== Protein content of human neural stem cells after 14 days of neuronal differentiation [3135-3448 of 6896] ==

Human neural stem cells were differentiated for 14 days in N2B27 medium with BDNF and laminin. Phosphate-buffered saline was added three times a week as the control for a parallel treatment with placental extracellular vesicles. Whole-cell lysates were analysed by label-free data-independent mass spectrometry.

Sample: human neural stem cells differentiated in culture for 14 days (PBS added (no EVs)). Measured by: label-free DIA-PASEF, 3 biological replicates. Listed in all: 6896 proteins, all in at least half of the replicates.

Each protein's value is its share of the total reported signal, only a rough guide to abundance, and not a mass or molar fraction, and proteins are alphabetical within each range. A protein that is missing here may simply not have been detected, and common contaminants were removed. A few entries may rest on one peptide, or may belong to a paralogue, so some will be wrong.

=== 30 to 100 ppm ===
• AARS2 (Alanine--tRNA ligase, mitochondrial) [Q5JTZ9]
• ABCF2 (ATP-binding cassette sub-family F member 2) [Q9UG63]
• ACBD3 (Golgi resident protein GCP60) [Q9H3P7]
• ACO1 (Cytoplasmic aconitate hydratase) [P21399]
• ACTL6B (Actin-like protein 6B) [O94805]
• ADRM1 (Proteasomal ubiquitin receptor ADRM1) [Q16186]
• AFG2A (ATPase family gene 2 protein homolog A) [Q8NB90]
• AK6 (Adenylate kinase isoenzyme 6) [Q9Y3D8]
• AKAP1 (A-kinase anchor protein 1, mitochondrial) [Q92667]
• AKAP9 (A-kinase anchor protein 9) [Q99996]
• ALAD (Delta-aminolevulinic acid dehydratase) [P13716]
• AMFR (E3 ubiquitin-protein ligase AMFR) [Q9UKV5]
• ANKRD17 (Ankyrin repeat domain-containing protein 17) [O75179]
• ARB2A (Cotranscriptional regulator ARB2A) [Q8WUF8]
• ARG2 (Arginase-2, mitochondrial) [P78540]
• ARHGAP17 (Rho GTPase-activating protein 17) [Q68EM7]
• ARIH1 (E3 ubiquitin-protein ligase ARIH1) [Q9Y4X5]
• ARMC8 (Armadillo repeat-containing protein 8) [Q8IUR7]
• ASAP1 (Arf-GAP with SH3 domain, ANK repeat and PH domain-containing protein 1) [Q9ULH1]
• ASDURF (ASNSD1 upstream open reading frame protein) [L0R819]
• ATP8A1 (Phospholipid-transporting ATPase IA) [Q9Y2Q0]
• AVL9 (Late secretory pathway protein AVL9 homolog) [Q8NBF6]
• BAG2 (BAG family molecular chaperone regulator 2) [O95816]
• BAG5 (BAG family molecular chaperone regulator 5) [Q9UL15]
• BCAT2 (Branched-chain-amino-acid aminotransferase, mitochondrial) [O15382]
• BCL9 (B-cell CLL/lymphoma 9 protein) [O00512]
• BLM (RecQ-like DNA helicase BLM) [P54132]
• C11orf54 (Ester hydrolase C11orf54) [Q9H0W9]
• CAB39L (Calcium-binding protein 39-like) [Q9H9S4]
• CAMSAP2 (Calmodulin-regulated spectrin-associated protein 2) [Q08AD1]
• CAST (Calpastatin) [P20810]
• CBFB (Core-binding factor subunit beta) [Q13951]
• CBX8 (Chromobox protein homolog 8) [Q9HC52]
• CCDC88A (Girdin) [Q3V6T2]
• CD151 (CD151 antigen) [P48509]
• CD99L2 (CD99 antigen-like protein 2) [Q8TCZ2]
• CDC123 (Translation initiation factor eIF2 assembly protein) [O75794]
• CDH4 (Cadherin-4) [P55283]
• CDK12 (Cyclin-dependent kinase 12) [Q9NYV4]
• CEP97 (Centrosomal protein of 97 kDa) [Q8IW35]
• CHCHD6 (MICOS complex subunit MIC25) [Q9BRQ6]
• CHN1 (N-chimaerin) [P15882]
• CISD1 (CDGSH iron-sulfur domain-containing protein 1) [Q9NZ45]
• CLPTM1L (Lipid scramblase CLPTM1L) [Q96KA5]
• CLVS2 (Clavesin-2) [Q5SYC1]
• CMBL (Carboxymethylenebutenolidase homolog) [Q96DG6]
• CMIP (C-Maf-inducing protein) [Q8IY22]
• CMTR1 (Cap-specific mRNA (nucleoside-2'-O-)-methyltransferase 1) [Q8N1G2]
• CPSF4 (Cleavage and polyadenylation specificity factor subunit 4) [O95639]
• CREBBP (CREB-binding protein) [Q92793]
• CTH (Cystathionine gamma-lyase) [P32929]
• CTIF (CBP80/20-dependent translation initiation factor) [O43310]
• CWC15 (Spliceosome-associated protein CWC15 homolog) [Q9P013]
• CYP20A1 (Cytochrome P450 20A1) [Q6UW02]
• CYRIA (CYFIP-related Rac1 interactor A) [Q9H0Q0]
• DAB2IP (Disabled homolog 2-interacting protein) [Q5VWQ8]
• DAG1 (Dystroglycan 1) [Q14118]
• DCK (Deoxycytidine kinase) [P27707]
• DENND10 (DENN domain-containing protein 10) [Q8TCE6]
• DENND2A (DENN domain-containing protein 2A) [Q9ULE3]
• DHX16 (Pre-mRNA-splicing factor ATP-dependent RNA helicase DHX16) [O60231]
• DIAPH1 (Protein diaphanous homolog 1) [O60610]
• DICER1 (Endoribonuclease Dicer) [Q9UPY3]
• DIRAS1 (GTP-binding protein Di-Ras1) [O95057]
• DIS3L2 (DIS3-like exonuclease 2) [Q8IYB7]
• DLG4 (Disks large homolog 4) [P78352]
• DNPEP (Aspartyl aminopeptidase) [Q9ULA0]
• DNPH1 (5-hydroxymethyl-dUMP N-hydrolase) [O43598]
• DPCD (Protein DPCD) [Q9BVM2]
• DPM3 (Dolichol-phosphate mannosyltransferase subunit 3) [Q9P2X0]
• DRG2 (Developmentally-regulated GTP-binding protein 2) [P55039]
• DVL2 (Segment polarity protein dishevelled homolog DVL-2) [O14641]
• EDC3 (Enhancer of mRNA-decapping protein 3) [Q96F86]
• EFL1 (Elongation factor-like GTPase 1) [Q7Z2Z2]
• EIF2B4 (Translation initiation factor eIF2B subunit delta) [Q9UI10]
• EMC3 (ER membrane protein complex subunit 3) [Q9P0I2]
• EMG1 (Ribosomal RNA small subunit methyltransferase NEP1) [Q92979]
• ENDOG (Endonuclease G, mitochondrial) [Q14249]
• ESYT2 (Extended synaptotagmin-2) [A0FGR8]
• EXTL2 (Exostosin-like 2) [Q9UBQ6]
• F11R (Junctional adhesion molecule A) [Q9Y624]
• FAM114A2 (Protein FAM114A2) [Q9NRY5]
• FASTKD5 (FAST kinase domain-containing protein 5, mitochondrial) [Q7L8L6]
• FBXL18 (F-box/LRR-repeat protein 18) [Q96ME1]
• FBXO38 (F-box only protein 38) [Q6PIJ6]
• FGFR1 (Fibroblast growth factor receptor 1) [P11362]
• FNTA (Protein farnesyltransferase/geranylgeranyltransferase type-1 subunit alpha) [P49354]
• FOXK1 (Forkhead box protein K1) [P85037]
• FOXRED1 (FAD-dependent oxidoreductase domain-containing protein 1) [Q96CU9]
• GADD45GIP1 (Large ribosomal subunit protein mL64) [Q8TAE8]
• GALC (Galactocerebrosidase) [P54803]
• GATB (Glutamyl-tRNA(Gln) amidotransferase subunit B, mitochondrial) [O75879]
• GCLM (Glutamate--cysteine ligase regulatory subunit) [P48507]
• GIPC1 (PDZ domain-containing protein GIPC1) [O14908]
• GLA (Alpha-galactosidase A) [P06280]
• GNG10/DNAJC25 (Guanine nucleotide-binding protein G(I)/G(S)/G(O) subunit gamma-10) [P50151]
• GPAA1 (GPI-anchor transamidase component GPAA1) [O43292]
• GPKOW (G-patch domain and KOW motifs-containing protein) [Q92917]
• GPT2 (Alanine aminotransferase 2) [Q8TD30]
• GUCY1A2 (Guanylate cyclase soluble subunit alpha-2) [P33402]
• HGSNAT (Heparan-alpha-glucosaminide N-acetyltransferase) [Q68CP4]
• HIKESHI (Protein Hikeshi) [Q53FT3]
• HMG20A (High mobility group protein 20A) [Q9NP66]
• HOXB6 (Homeobox protein Hox-B6) [P17509]
• HSD17B7 (3-keto-steroid reductase/17-beta-hydroxysteroid dehydrogenase 7) [P56937]
• HSPB1 (Heat shock protein beta-1) [P04792]
• IDH3G (Isocitrate dehydrogenase [NAD] subunit gamma, mitochondrial) [P51553]
• IGFBPL1 (Insulin-like growth factor-binding protein-like 1) [Q8WX77]
• INPP5F (Phosphatidylinositide phosphatase SAC2) [Q9Y2H2]
• INTS11 (Integrator complex subunit 11) [Q5TA45]
• INTS13 (Integrator complex subunit 13) [Q9NVM9]
• INTS3 (Integrator complex subunit 3) [Q68E01]
• IQSEC1 (IQ motif and SEC7 domain-containing protein 1) [Q6DN90]
• ITGA5 (Integrin alpha-5) [P08648]
• ITPK1 (Inositol-tetrakisphosphate 1-kinase) [Q13572]
• KALRN (Kalirin) [O60229]
• KAT7 (Histone acetyltransferase KAT7) [O95251]
• KAT8 (Histone acetyltransferase KAT8) [Q9H7Z6]
• KIF4A (Chromosome-associated kinesin KIF4A) [O95239]
• KIFC1 (Kinesin-like protein KIFC1) [Q9BW19]
• KRR1 (KRR1 small subunit processome component homolog) [Q13601]
• KRTCAP2 (Dolichyl-diphosphooligosaccharide--protein glycosyltransferase subunit KCP2) [Q8N6L1]
• LARP4B (La-related protein 4B) [Q92615]
• LDLR (Low-density lipoprotein receptor) [P01130]
• LEO1 (RNA polymerase-associated protein LEO1) [Q8WVC0]
• LGALS1 (Galectin-1) [P09382]
• LIG1 (DNA ligase 1) [P18858]
• LMF2 (Lipase maturation factor 2) [Q9BU23]
• LNPEP (Leucyl-cystinyl aminopeptidase) [Q9UIQ6]
• LRP2 (Low-density lipoprotein receptor-related protein 2) [P98164]
• LRPAP1 (Alpha-2-macroglobulin receptor-associated protein) [P30533]
• LRRFIP1 (Leucine-rich repeat flightless-interacting protein 1) [Q32MZ4]
• MADD (MAP kinase-activating death domain protein) [Q8WXG6]
• MAGED1 (Melanoma-associated antigen D1) [Q9Y5V3]
• MAL2 (Protein MAL2) [Q969L2]
• MANBA (Beta-mannosidase) [O00462]
• MARCHF5 (E3 ubiquitin-protein ligase MARCHF5) [Q9NX47]
• MCCC2 (Methylcrotonoyl-CoA carboxylase beta chain, mitochondrial) [Q9HCC0]
• MCFD2 (Multiple coagulation factor deficiency protein 2) [Q8NI22]
• MCMBP (Mini-chromosome maintenance complex-binding protein) [Q9BTE3]
• MDC1 (Mediator of DNA damage checkpoint protein 1) [Q14676]
• MED16 (Mediator of RNA polymerase II transcription subunit 16) [Q9Y2X0]
• MEGF9 (Multiple epidermal growth factor-like domains protein 9) [Q9H1U4]
• MEN1 (Menin) [O00255]
• MEX3A (RNA-binding protein MEX3A) [A1L020]
• MFGE8 (Lactadherin) [Q08431]
• MFSD10 (Major facilitator superfamily domain-containing protein 10) [Q14728]
• MGRN1 (E3 ubiquitin-protein ligase MGRN1) [O60291]
• MICAL3 ([F-actin]-monooxygenase MICAL3) [Q7RTP6]
• MINDY3 (Ubiquitin carboxyl-terminal hydrolase MINDY-3) [Q9H8M7]
• MPP3 (MAGUK p55 subfamily member 3) [Q13368]
• MRAS (Ras-related protein M-Ras) [O14807]
• MRPL18 (Large ribosomal subunit protein uL18m) [Q9H0U6]
• MRPL41 (Large ribosomal subunit protein mL41) [Q8IXM3]
• MRPL47 (Large ribosomal subunit protein uL29m) [Q9HD33]
• MRPS11 (Small ribosomal subunit protein uS11m) [P82912]
• MSH3 (DNA mismatch repair protein Msh3) [P20585]
• MT-ND5 (NADH-ubiquinone oxidoreductase chain 5) [P03915]
• MTMR1 (Phosphatidylinositol-3-phosphate phosphatase MTMR1) [Q13613]
• MVK (Mevalonate kinase) [Q03426]
• MYBBP1A (Myb-binding protein 1A) [Q9BQG0]
• NAA20 (N-alpha-acetyltransferase 20) [P61599]
• NACC1 (Nucleus accumbens-associated protein 1) [Q96RE7]
• NAGLU (Alpha-N-acetylglucosaminidase) [P54802]
• NAXD (ATP-dependent (S)-NAD(P)H-hydrate dehydratase) [Q8IW45]
• NCAPH (Condensin complex subunit 2) [Q15003]
• NCOA6 (Nuclear receptor coactivator 6) [Q14686]
• NDC1 (Nucleoporin NDC1) [Q9BTX1]
• NDUFB6 (NADH dehydrogenase [ubiquinone] 1 beta subcomplex subunit 6) [O95139]
• NDUFS6 (NADH dehydrogenase [ubiquinone] iron-sulfur protein 6, mitochondrial) [O75380]
• NDUFV3 (NADH dehydrogenase [ubiquinone] flavoprotein 3, mitochondrial) [P56181]
• NELFCD (Negative elongation factor C/D) [Q8IXH7]
• NFS1 (Cysteine desulfurase) [Q9Y697]
• NFU1 (NFU1 iron-sulfur cluster scaffold homolog, mitochondrial) [Q9UMS0]
• NIFK (MKI67 FHA domain-interacting nucleolar phosphoprotein) [Q9BYG3]
• NIPBL (Nipped-B-like protein) [Q6KC79]
• NLRP2 (NACHT, LRR and PYD domains-containing protein 2) [Q9NX02]
• NOTCH1 (Neurogenic locus notch homolog protein 1) [P46531]
• NPM3 (Nucleoplasmin-3) [O75607]
• NRP2 (Neuropilin-2) [O60462]
• NSD2 (Histone-lysine N-methyltransferase NSD2) [O96028]
• NSMCE3 (Non-structural maintenance of chromosomes element 3 homolog) [Q96MG7]
• NUDT2 (Bis(5'-nucleosyl)-tetraphosphatase [asymmetrical]) [P50583]
• NUP58 (Nucleoporin p58/p45) [Q9BVL2]
• OCRL (Inositol polyphosphate 5-phosphatase OCRL) [Q01968]
• ODR4 (Protein odr-4 homolog) [Q5SWX8]
• OPCML (Opioid-binding protein/cell adhesion molecule) [Q14982]
• PAAF1 (Proteasomal ATPase-associated factor 1) [Q9BRP4]
• PALM2AKAP2 (PALM2-AKAP2 fusion protein) [Q9Y2D5]
• PCBD2 (Pterin-4-alpha-carbinolamine dehydratase 2) [Q9H0N5]
• PCDH9 (Protocadherin-9) [Q9HC56]
• PCDHA4 (Protocadherin alpha-4) [Q9UN74]
• PCDHGB6 (Protocadherin gamma-B6) [Q9Y5F9]
• PCID2 (PCI domain-containing protein 2) [Q5JVF3]
• PCIF1 (mRNA (2'-O-methyladenosine-N(6)-)-methyltransferase) [Q9H4Z3]
• PDCD11 (Protein RRP5 homolog) [Q14690]
• PDE6D (Retinal rod rhodopsin-sensitive cGMP 3',5'-cyclic phosphodiesterase subunit delta) [O43924]
• PELO (Protein pelota homolog) [Q9BRX2]
• PEX19 (Peroxisomal biogenesis factor 19) [P40855]
• PHACTR4 (Phosphatase and actin regulator 4) [Q8IZ21]
• PHIP (PH-interacting protein) [Q8WWQ0]
• PI4KA (Phosphatidylinositol 4-kinase alpha) [P42356]
• PIAS1 (E3 SUMO-protein ligase PIAS1) [O75925]
• PLCB3 (1-phosphatidylinositol 4,5-bisphosphate phosphodiesterase beta-3) [Q01970]
• PLOD1 (Procollagen-lysine,2-oxoglutarate 5-dioxygenase 1) [Q02809]
• PMM2 (Phosphomannomutase 2) [O15305]
• PNP (Purine nucleoside phosphorylase) [P00491]
• PNPLA8 (Calcium-independent phospholipase A2-gamma) [Q9NP80]
• PNRC1 (Proline-rich nuclear receptor coactivator 1) [Q12796]
• POGLUT2 (Protein O-glucosyltransferase 2) [Q6UW63]
• POLR2H (DNA-directed RNA polymerases I, II, and III subunit RPABC3) [P52434]
• POLR2I (DNA-directed RNA polymerase II subunit RPB9) [P36954]
• POLR2J2 (DNA-directed RNA polymerase II subunit RPB11-b1) [Q9GZM3]
• POU2F1 (POU domain, class 2, transcription factor 1) [P14859]
• PPIE (Peptidyl-prolyl cis-trans isomerase E) [Q9UNP9]
• PPP1R2 (Protein phosphatase inhibitor 2) [P41236]
• PPP4R2 (Serine/threonine-protein phosphatase 4 regulatory subunit 2) [Q9NY27]
• PQBP1 (Polyglutamine-binding protein 1) [O60828]
• PRPF38B (Pre-mRNA-splicing factor 38B) [Q5VTL8]
• PRPF39 (Pre-mRNA-processing factor 39) [Q86UA1]
• PTPRA (Receptor-type tyrosine-protein phosphatase alpha) [P18433]
• PUS1 (Pseudouridylate synthase 1 homolog) [Q9Y606]
• RBM4B (RNA-binding protein 4B) [Q9BQ04]
• REEP2 (Receptor expression-enhancing protein 2) [Q9BRK0]
• REEP6 (Receptor expression-enhancing protein 6) [Q96HR9]
• RELCH (RAB11-binding protein RELCH) [Q9P260]
• REPS1 (RalBP1-associated Eps domain-containing protein 1) [Q96D71]
• RFC5 (Replication factor C subunit 5) [P40937]
• RNF126 (E3 ubiquitin-protein ligase RNF126) [Q9BV68]
• RPP30 (Ribonuclease P protein subunit p30) [P78346]
• RPS15 (Small ribosomal subunit protein uS19) [P62841]
• RPS6KB1 (Ribosomal protein S6 kinase beta-1) [P23443]
• RRP12 (RRP12-like protein) [Q5JTH9]
• RRP1B (Ribosomal RNA processing protein 1 homolog B) [Q14684]
• RSL1D1 (Ribosomal L1 domain-containing protein 1) [O76021]
• RSU1 (Ras suppressor protein 1) [Q15404]
• RTL8C (Retrotransposon Gag-like protein 8C) [A6ZKI3]
• RWDD1 (RWD domain-containing protein 1) [Q9H446]
• SACS (Sacsin) [Q9NZJ4]
• SDK2 (Protein sidekick-2) [Q58EX2]
• SHOC2 (Leucine-rich repeat protein SHOC-2) [Q9UQ13]
• SIAE (Sialate O-acetylesterase) [Q9HAT2]
• SKI (Ski oncogene) [P12755]
• SKIC2 (Superkiller complex protein 2) [Q15477]
• SLC12A7 (Solute carrier family 12 member 7) [Q9Y666]
• SLC1A5 (Neutral amino acid transporter B(0)) [Q15758]
• SLC25A36 (Solute carrier family 25 member 36) [Q96CQ1]
• SLC30A9 (Proton-coupled zinc antiporter SLC30A9, mitochondrial) [Q6PML9]
• SLIT1 (Slit homolog 1 protein) [O75093]
• SLITRK2 (SLIT and NTRK-like protein 2) [Q9H156]
• SLK (STE20-like serine/threonine-protein kinase) [Q9H2G2]
• SMAD2 (Mothers against decapentaplegic homolog 2) [Q15796]
• SMAP (Small acidic protein) [O00193]
• SNAP29 (Synaptosomal-associated protein 29) [O95721]
• SNF8 (Vacuolar-sorting protein SNF8) [Q96H20]
• SNX30 (Sorting nexin-30) [Q5VWJ9]
• SNX5 (Sorting nexin-5) [Q9Y5X3]
• SNX9 (Sorting nexin-9) [Q9Y5X1]
• SPART (Spartin) [Q8N0X7]
• SPATA33 (Spermatogenesis-associated protein 33) [Q96N06]
• SPATS2 (Spermatogenesis-associated serine-rich protein 2) [Q86XZ4]
• SPG21 (Maspardin) [Q9NZD8]
• SPPL2B (Signal peptide peptidase-like 2B) [Q8TCT7]
• SPRYD4 (SPRY domain-containing protein 4) [Q8WW59]
• SPTLC2 (Serine palmitoyltransferase 2) [O15270]
• SRCIN1 (SRC kinase signaling inhibitor 1) [Q9C0H9]
• SRSF12 (Serine/arginine-rich splicing factor 12) [Q8WXF0]
• SS18 (Protein SSXT) [Q15532]
• STRN (Striatin) [O43815]
• SUGP1 (SURP and G-patch domain-containing protein 1) [Q8IWZ8]
• SVBP (Small vasohibin-binding protein) [Q8N300]
• SYNE1 (Nesprin-1) [Q8NF91]
• SYT11 (Synaptotagmin-11) [Q9BT88]
• TAGLN (Transgelin) [Q01995]
• TDRKH (Tudor and KH domain-containing protein) [Q9Y2W6]
• TENM4 (Teneurin-4) [Q6N022]
• TJP2 (Tight junction protein 2) [Q9UDY2]
• TMEFF1 (Tomoregulin-1) [Q8IYR6]
• TMEM209 (Transmembrane protein 209) [Q96SK2]
• TMEM70 (Transmembrane protein 70, mitochondrial) [Q9BUB7]
• TOLLIP (Toll-interacting protein) [Q9H0E2]
• TOMM34 (Mitochondrial import receptor subunit TOM34) [Q15785]
• TOR1AIP1 (Torsin-1A-interacting protein 1) [Q5JTV8]
• TPM2 (Tropomyosin beta chain) [P07951]
• TPRKB (EKC/KEOPS complex subunit TPRKB) [Q9Y3C4]
• TRAF2 (TNF receptor-associated factor 2) [Q12933]
• TRAPPC4 (Trafficking protein particle complex subunit 4) [Q9Y296]
• TRIM24 (Transcription intermediary factor 1-alpha) [O15164]
• TRIM46 (Tripartite motif-containing protein 46) [Q7Z4K8]
• TRUB1 (Pseudouridylate synthase TRUB1) [Q8WWH5]
• TTC5 (Tetratricopeptide repeat protein 5) [Q8N0Z6]
• TXNDC9 (Thioredoxin domain-containing protein 9) [O14530]
• UBA5 (Ubiquitin-like modifier-activating enzyme 5) [Q9GZZ9]
• UBE4A (Ubiquitin conjugation factor E4 A) [Q14139]
• UNC45A (Protein unc-45 homolog A) [Q9H3U1]
• UNG (Uracil-DNA glycosylase) [P13051]
• USF1 (Upstream stimulatory factor 1) [P22415]
• UTRN (Utrophin) [P46939]
• VAV2 (Guanine nucleotide exchange factor VAV2) [P52735]
• VIRMA (Protein virilizer homolog) [Q69YN4]
• VMP1 (Vacuole membrane protein 1) [Q96GC9]
• VPS37B (Vacuolar protein sorting-associated protein 37B) [Q9H9H4]
• WBP4 (WW domain-binding protein 4) [O75554]
• WDR12 (Ribosome biogenesis protein WDR12) [Q9GZL7]
• WFIKKN2 (WAP, Kazal, immunoglobulin, Kunitz and NTR domain-containing protein 2) [Q8TEU8]
• WRNIP1 (ATPase WRNIP1) [Q96S55]
• YARS2 (Tyrosine--tRNA ligase, mitochondrial) [Q9Y2Z4]
• YIPF3 (Protein YIPF3) [Q9GZM5]
• YTHDF1 (YTH domain-containing family protein 1) [Q9BYJ9]
• ZCCHC3 (Zinc finger CCHC domain-containing protein 3) [Q9NUD5]
• ZDHHC13 (Palmitoyltransferase ZDHHC13) [Q8IUH4]
• ZNF281 (Zinc finger protein 281) [Q9Y2X9]
• ZNF532 (Zinc finger protein 532) [Q9HCE3]
• ZPR1 (Zinc finger protein ZPR1) [O75312]